Title: CD630_21620 GCN5-related N-acetyltransferase-like protein in Clostridioides difficile

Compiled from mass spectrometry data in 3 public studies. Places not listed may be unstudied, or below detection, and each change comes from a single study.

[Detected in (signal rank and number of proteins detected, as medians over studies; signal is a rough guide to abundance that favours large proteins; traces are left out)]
• cultured cells: no. 710 of 1600 (3 studies, 420 to 1200)
• cultured cells (Clostridioides difficile with Agathobacter rectalis): no. 950 of 1700 (1 study)

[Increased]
• Clostridioides difficile 630 grown anaerobically in mGAM medium; co-culture with Agathobacter rectalis vs mono-culture: 1.6x (n=4)